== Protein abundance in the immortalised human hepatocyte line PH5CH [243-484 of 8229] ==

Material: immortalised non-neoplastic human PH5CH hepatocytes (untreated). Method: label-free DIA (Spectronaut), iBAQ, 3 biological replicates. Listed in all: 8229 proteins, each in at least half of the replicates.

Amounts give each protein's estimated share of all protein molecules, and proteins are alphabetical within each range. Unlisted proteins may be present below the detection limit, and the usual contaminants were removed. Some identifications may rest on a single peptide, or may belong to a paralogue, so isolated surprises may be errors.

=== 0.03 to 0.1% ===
- ACLY ATP-citrate synthase [P53396]
- ACTG1 Actin, cytoplasmic 2 [P63261]
- ACTN4 Alpha-actinin-4 [O43707]
- ACTR2 Actin-related protein 2 [P61160]
- ACTR3 Actin-related protein 3 [P61158]
- AHSA1 Activator of 90 kDa heat shock protein ATPase homolog 1 [O95433]
- AKR1B1 Aldo-keto reductase family 1 member B1 [P15121]
- ALYREF THO complex subunit 4 [Q86V81]
- ANP32A Acidic leucine-rich nuclear phosphoprotein 32 family member A [P39687]
- ANXA1 Annexin A1 [P04083]
- ANXA3 Annexin A3 [P12429]
- APRT Adenine phosphoribosyltransferase [P07741]
- ARPC3 Actin-related protein 2/3 complex subunit 3 [O15145]
- ATIC Bifunctional purine biosynthesis protein ATIC [P31939]
- ATP5ME ATP synthase F(0) complex subunit e, mitochondrial [P56385]
- ATP5MG ATP synthase F(0) complex subunit g, mitochondrial [O75964]
- ATP5PO ATP synthase peripheral stalk subunit OSCP, mitochondrial [P48047]
- BANF1 Barrier-to-autointegration factor [O75531]
- CALD1 Caldesmon [Q05682]
- CALU Calumenin [O43852]
- CANX Calnexin [P27824]
- CAP1 Adenylyl cyclase-associated protein 1 [Q01518]
- CAPNS1 Calpain small subunit 1 [P04632]
- CAPZB F-actin-capping protein subunit beta [P47756]
- CCT5 T-complex protein 1 subunit epsilon [P48643]
- CCT7 T-complex protein 1 subunit eta [Q99832]
- CDC37 Hsp90 co-chaperone Cdc37 [Q16543]
- CDV3 Protein CDV3 homolog [Q9UKY7]
- CHP1 Calcineurin B homologous protein 1 [Q99653]
- CLTC Clathrin heavy chain 1 [Q00610]
- CNN2 Calponin-2 [Q99439]
- CNN3 Calponin-3 [Q15417]
- COX4I1 Cytochrome c oxidase subunit 4 isoform 1, mitochondrial [P13073]
- COX5B Cytochrome c oxidase subunit 5B, mitochondrial [P10606]
- COX6C Cytochrome c oxidase subunit 6C [P09669]
- CS Citrate synthase, mitochondrial [O75390]
- CSE1L Exportin-2 [P55060]
- CSTB Cystatin-B [P04080]
- CTSD Cathepsin D [P07339]
- CTTN Src substrate cortactin [Q14247]
- CUTA Protein CutA [O60888]
- DAG1 Dystroglycan 1 [Q14118]
- DDX21 Nucleolar RNA helicase 2 [Q9NR30]
- DDX3X ATP-dependent RNA helicase DDX3X [O00571]
- DHX9 ATP-dependent RNA helicase A [Q08211]
- DSTN Destrin [P60981]
- DUT Deoxyuridine 5'-triphosphate nucleotidohydrolase, mitochondrial [P33316]
- EFTUD2 116 kDa U5 small nuclear ribonucleoprotein component [Q15029]
- EIF2S1 Eukaryotic translation initiation factor 2 subunit 1 [P05198]
- EIF2S3 Eukaryotic translation initiation factor 2 subunit 3 [P41091]
- EIF3G Eukaryotic translation initiation factor 3 subunit G [O75821]
- EIF4B Eukaryotic translation initiation factor 4B [P23588]
- EIF4H Eukaryotic translation initiation factor 4H [Q15056]
- EIF6 Eukaryotic translation initiation factor 6 [P56537]
- ELAVL1 ELAV-like protein 1 [Q15717]
- ERH Enhancer of rudimentary homolog [P84090]
- EZR Ezrin [P15311]
- FABP5 Fatty acid-binding protein 5 [Q01469]
- FASN Fatty acid synthase [P49327]
- FEN1 Flap endonuclease 1 [P39748]
- FKBP3 Peptidyl-prolyl cis-trans isomerase FKBP3 [Q00688]
- FKBP4 Peptidyl-prolyl cis-trans isomerase FKBP4 [Q02790]
- FLNB Filamin-B [O75369]
- FLNC Filamin-C [Q14315]
- FSCN1 Fascin [Q16658]
- FUBP1 Far upstream element-binding protein 1 [Q96AE4]
- G3BP1 Ras GTPase-activating protein-binding protein 1 [Q13283]
- GANAB Neutral alpha-glucosidase AB [Q14697]
- GDI2 Rab GDP dissociation inhibitor beta [P50395]
- GNG12 Guanine nucleotide-binding protein G(I)/G(S)/G(O) subunit gamma-12 [Q9UBI6]
- GOT2 Aspartate aminotransferase, mitochondrial [P00505]
- GPI Glucose-6-phosphate isomerase [P06744]
- GSTO1 Glutathione S-transferase omega-1 [P78417]
- H1-0 Histone H1.0 [P07305]
- HAUS4 HAUS augmin-like complex subunit 4 [Q9H6D7]
- HINT1 Adenosine 5'-monophosphoramidase HINT1 [P49773]
- HMGA1 High mobility group protein HMG-I/HMG-Y [P17096]
- HMGN3 High mobility group nucleosome-binding domain-containing protein 3 [Q15651]
- HNRNPA3 Heterogeneous nuclear ribonucleoprotein A3 [P51991]
- HNRNPDL Heterogeneous nuclear ribonucleoprotein D-like [O14979]
- HNRNPF Heterogeneous nuclear ribonucleoprotein F [P52597]
- HNRNPH3 Heterogeneous nuclear ribonucleoprotein H3 [P31942]
- HNRNPL Heterogeneous nuclear ribonucleoprotein L [P14866]
- HSD17B10 3-hydroxyacyl-CoA dehydrogenase type-2 [Q99714]
- HSP90B2P Putative endoplasmin-like protein [Q58FF3]
- HSPA4 Heat shock 70 kDa protein 4 [P34932]
- HSPH1 Heat shock protein 105 kDa [Q92598]
- ILF2 Interleukin enhancer-binding factor 2 [Q12905]
- ILF3 Interleukin enhancer-binding factor 3 [Q12906]
- IMPDH2 Inosine-5'-monophosphate dehydrogenase 2 [P12268]
- ITGB1 Integrin beta-1 [P05556]
- KHSRP Far upstream element-binding protein 2 [Q92945]
- KPNA2 Importin subunit alpha-1 [P52292]
- KPNB1 Importin subunit beta-1 [Q14974]
- LSM3 U6 snRNA-associated Sm-like protein LSm3 [P62310]
- MACROH2A1 Core histone macro-H2A.1 [O75367]
- MAPRE1 Microtubule-associated protein RP/EB family member 1 [Q15691]
- MAT2A S-adenosylmethionine synthase isoform type-2 [P31153]
- MATR3 Matrin-3 [P43243]
- MDH1 Malate dehydrogenase, cytoplasmic [P40925]
- MSN Moesin [P26038]
- MTHFD1 C-1-tetrahydrofolate synthase, cytoplasmic [P11586]
- MTPN Myotrophin [P58546]
- NEDD8 Ubiquitin-like protein NEDD8 [Q15843]
- NME1 Nucleoside diphosphate kinase A [P15531]
- NUP205 Nuclear pore complex protein Nup205 [Q92621]
- NUTF2 Nuclear transport factor 2 [P61970]
- PAICS Bifunctional phosphoribosylaminoimidazole carboxylase/phosphoribosylaminoimidazole succinocarboxamide synthetase [P22234]
- PCBP1 Poly(rC)-binding protein 1 [Q15365]
- PDAP1 28 kDa heat- and acid-stable phosphoprotein [Q13442]
- PDCD5 Programmed cell death protein 5 [O14737]
- PDIA4 Protein disulfide-isomerase A4 [P13667]
- PDIA6 Protein disulfide-isomerase A6 [Q15084]
- PGD 6-phosphogluconate dehydrogenase, decarboxylating [P52209]
- PGLS 6-phosphogluconolactonase [O95336]
- PKLR Pyruvate kinase PKLR [P30613]
- PPA1 Inorganic pyrophosphatase [Q15181]
- PPP2R1A Serine/threonine-protein phosphatase 2A 65 kDa regulatory subunit A alpha isoform [P30153]
- PRDX2 Peroxiredoxin-2 [P32119]
- PRKCSH Glucosidase 2 subunit beta [P14314]
- PSMA1 Proteasome subunit alpha type-1 [P25786]
- PSMA4 Proteasome subunit alpha type-4 [P25789]
- PSMA5 Proteasome subunit alpha type-5 [P28066]
- PSMB6 Proteasome subunit beta type-6 [P28072]
- PSMC2 26S proteasome regulatory subunit 7 [P35998]
- PSME1 Proteasome activator complex subunit 1 [Q06323]
- PTBP1 Polypyrimidine tract-binding protein 1 [P26599]
- PTGES3 Prostaglandin E synthase 3 [Q15185]
- PTMS Parathymosin [P20962]
- PUF60 Poly(U)-binding-splicing factor PUF60 [Q9UHX1]
- RAD23B UV excision repair protein RAD23 homolog B [P54727]
- RANBP1 Ran-specific GTPase-activating protein [P43487]
- RAP1B Ras-related protein Rap-1b [P61224]
- RBBP4 Histone-binding protein RBBP4 [Q09028]
- RBMX RNA-binding motif protein, X chromosome [P38159]
- RPL18A Large ribosomal subunit protein eL20 [Q02543]
- RPL32 Large ribosomal subunit protein eL32 [P62910]
- RPL36AL Ribosomal protein eL42-like [Q969Q0]
- RPN1 Dolichyl-diphosphooligosaccharide--protein glycosyltransferase subunit 1 [P04843]
- RPS15 Small ribosomal subunit protein uS19 [P62841]
- RPS27 Small ribosomal subunit protein eS27 [P42677]
- RUVBL1 RuvB-like 1 [Q9Y265]
- RUVBL2 RuvB-like 2 [Q9Y230]
- S100A10 Protein S100-A10 [P60903]
- S100A11 Protein S100-A11 [P31949]
- SARNP SAP domain-containing ribonucleoprotein [P82979]
- SEPTIN2 Septin-2 [Q15019]
- SERBP1 SERPINE1 mRNA-binding protein 1 [Q8NC51]
- SERPINH1 Serpin H1 [P50454]
- SFPQ Splicing factor, proline- and glutamine-rich [P23246]
- SHMT2 Serine hydroxymethyltransferase, mitochondrial [P34897]
- SLC25A3 Solute carrier family 25 member 3 [Q00325]
- SLC3A2 Amino acid transporter heavy chain SLC3A2 [P08195]
- SLIRP SRA stem-loop-interacting RNA-binding protein, mitochondrial [Q9GZT3]
- SND1 Staphylococcal nuclease domain-containing protein 1 [Q7KZF4]
- SNRNP70 U1 small nuclear ribonucleoprotein 70 kDa [P08621]
- SNRPD1 Small nuclear ribonucleoprotein Sm D1 [P62314]
- SOD1 Superoxide dismutase [Cu-Zn] [P00441]
- SRP14 Signal recognition particle 14 kDa protein [P37108]
- SRP9 Signal recognition particle 9 kDa protein [P49458]
- SRSF6 Serine/arginine-rich splicing factor 6 [Q13247]
- SYNCRIP Heterogeneous nuclear ribonucleoprotein Q [O60506]
- TALDO1 Transaldolase [P37837]
- TAX1BP3 Tax1-binding protein 3 [O14907]
- TBCA Tubulin-specific chaperone A [O75347]
- TCEA1 Transcription elongation factor A protein 1 [P23193]
- TCP1 T-complex protein 1 subunit alpha [P17987]
- TFRC Transferrin receptor protein 1 [P02786]
- TMA7 Translation machinery-associated protein 7 [Q9Y2S6]
- TMPO Lamina-associated polypeptide 2, isoforms beta/gamma [P42167]
- TPD52L2 Tumor protein D54 [O43399]
- TPM3 Tropomyosin alpha-3 chain [P06753]
- TRIM28 Transcription intermediary factor 1-beta [Q13263]
- TUBB1 Tubulin beta-1 chain [Q9H4B7]
- TUBB6 Tubulin beta-6 chain [Q9BUF5]
- TUFM Elongation factor Tu, mitochondrial [P49411]
- TXNDC17 Thioredoxin domain-containing protein 17 [Q9BRA2]
- UBA1 Ubiquitin-like modifier-activating enzyme 1 [P22314]
- UBE2I SUMO-conjugating enzyme UBC9 [P63279]
- UBE2L3 Ubiquitin-conjugating enzyme E2 L3 [P68036]
- USP14 Ubiquitin carboxyl-terminal hydrolase 14 [P54578]
- VAPA Vesicle-associated membrane protein-associated protein A [Q9P0L0]
- VAT1 Synaptic vesicle membrane protein VAT-1 homolog [Q99536]
- VCL Vinculin [P18206]
- VDAC1 Non-selective voltage-gated ion channel VDAC1 [P21796]
- WDR1 WD repeat-containing protein 1 [O75083]
- XRCC5 X-ray repair cross-complementing protein 5 [P13010]
- YWHAH 14-3-3 protein eta [Q04917]
- YWHAQ 14-3-3 protein theta [P27348]
- ZYX Zyxin [Q15942]

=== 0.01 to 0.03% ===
- ACAT2 Acetyl-CoA acetyltransferase, cytosolic [Q9BWD1]
- AKR1A1 Aldo-keto reductase family 1 member A1 [P14550]
- ANXA11 Annexin A11 [P50995]
- ANXA6 Annexin A6 [P08133]
- ATP1A1 Sodium/potassium-transporting ATPase subunit alpha-1 [P05023]
- ATP5MF ATP synthase F(0) complex subunit f, mitochondrial [P56134]
- ATP5PD ATP synthase peripheral stalk subunit d, mitochondrial [O75947]
- BOLA2 BolA-like protein 2 [Q9H3K6]
- BUB3 Mitotic checkpoint protein BUB3 [O43684]
- C1QBP Complement component 1 Q subcomponent-binding protein, mitochondrial [Q07021]
- CAPRIN1 Caprin-1 [Q14444]
- CBR1 Carbonyl reductase [NADPH] 1 [P16152]
- COX7A2 Cytochrome c oxidase subunit 7A2, mitochondrial [P14406]
- DBI Acyl-CoA-binding protein [P07108]
- DDX17 Probable ATP-dependent RNA helicase DDX17 [Q92841]
- DEK Protein DEK [P35659]
- DNAJB1 DnaJ homolog subfamily B member 1 [P25685]
- EDF1 Endothelial differentiation-related factor 1 [O60869]
- EHD1 EH domain-containing protein 1 [Q9H4M9]
- EIF2S2 Eukaryotic translation initiation factor 2 subunit 2 [P20042]
- EIF3A Eukaryotic translation initiation factor 3 subunit A [Q14152]
- EIF3B Eukaryotic translation initiation factor 3 subunit B [P55884]
- EIF3F Eukaryotic translation initiation factor 3 subunit F [O00303]
- EIF4A3 Eukaryotic initiation factor 4A-III [P38919]
- ELOC Elongin-C [Q15369]
- ETFB Electron transfer flavoprotein subunit beta [P38117]
- G6PD Glucose-6-phosphate 1-dehydrogenase [P11413]
- HNRNPAB Heterogeneous nuclear ribonucleoprotein A/B [Q99729]
- HPRT1 Hypoxanthine-guanine phosphoribosyltransferase [P00492]
- KHDRBS1 KH domain-containing, RNA-binding, signal transduction-associated protein 1 [Q07666]
- LMNB1 Lamin-B1 [P20700]
- LMNB2 Lamin-B2 [Q03252]
- NAP1L4 Nucleosome assembly protein 1-like 4 [Q99733]
- NQO1 NAD(P)H dehydrogenase [quinone] 1 [P15559]
- PARP1 Poly [ADP-ribose] polymerase 1 [P09874]
- PFKP ATP-dependent 6-phosphofructokinase, platelet type [Q01813]
- PSMA6 Proteasome subunit alpha type-6 [P60900]
- PSMB1 Proteasome subunit beta type-1 [P20618]
- PSMB2 Proteasome subunit beta type-2 [P49721]
- PSMC1 26S proteasome regulatory subunit 4 [P62191]
- PSMC3 26S proteasome regulatory subunit 6A [P17980]
- PSMC6 26S proteasome regulatory subunit 10B [P62333]
- PSMD11 26S proteasome non-ATPase regulatory subunit 11 [O00231]
- PSME3 Proteasome activator complex subunit 3 [P61289]
- RBM14 RNA-binding protein 14 [Q96PK6]
- SAR1A Small COPII coat GTPase SAR1A [Q9NR31]
- SF1 Splicing factor 1 [Q15637]
- TARS1 Threonine--tRNA ligase 1, cytoplasmic [P26639]
- TXNDC5 Thioredoxin domain-containing protein 5 [Q8NBS9]
- TYMS Thymidylate synthase [P04818]
- U2AF2 Splicing factor U2AF 65 kDa subunit [P26368]
- UBE2D2 Ubiquitin-conjugating enzyme E2 D2 [P62837]